**DUF465 domain-containing protein (PA4611), Pseudomonas aeruginosa**

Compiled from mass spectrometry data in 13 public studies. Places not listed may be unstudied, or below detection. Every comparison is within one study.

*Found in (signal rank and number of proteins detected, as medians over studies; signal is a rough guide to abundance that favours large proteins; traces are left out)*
cultured cells | rank 1100 of 2800 (10 studies, middle half 610 to 1500)
cultured cells (Pseudomonas aeruginosa with Pseudomonas phage phiKZ) | rank 1400 of 3300 (1 study)

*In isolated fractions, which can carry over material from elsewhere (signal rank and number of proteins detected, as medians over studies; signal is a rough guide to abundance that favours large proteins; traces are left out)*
cultured cells, cell surface | rank 160 of 930 (1 study)
cultured cells, soluble fraction | rank 320 of 2200 (1 study)

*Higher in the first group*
hydrogen peroxide (2 h) vs untreated 2 h control, in Pseudomonas aeruginosa clinical isolate LESB58 grown in cation-adjusted Mueller-Hinton broth: 4.9-fold (n=4)
10 µM D3 vs DMSO, in Pseudomonas aeruginosa PAO1 cells: 3.4-fold (n=4)

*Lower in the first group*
carbenicillin (4 h) vs untreated 4 h control, in Pseudomonas aeruginosa clinical isolate LESB58 grown in cation-adjusted Mueller-Hinton broth: 5.6-fold (n=4)

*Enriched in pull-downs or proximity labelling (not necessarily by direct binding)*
heme probe IW02 vs DMSO, in probe-labelled, biotin-enriched proteins from Pseudomonas aeruginosa PAO1 cells: 5-fold (n=4)